Equus caballus SBSPON Somatomedin B and thrombospondin type 1 domain containing [A0A9L0TI04]

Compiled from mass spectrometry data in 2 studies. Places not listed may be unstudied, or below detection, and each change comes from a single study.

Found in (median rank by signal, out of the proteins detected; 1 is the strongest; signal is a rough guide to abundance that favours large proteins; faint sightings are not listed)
left ventricle | no. 1200 of 2700 (1 study)
superficial digital flexor tendon | no. 1900 of 4600 (1 study)
deep digital flexor tendon | no. 1900 of 3900 (1 study)
common digital extensor tendon | no. 2100 of 3800 (1 study)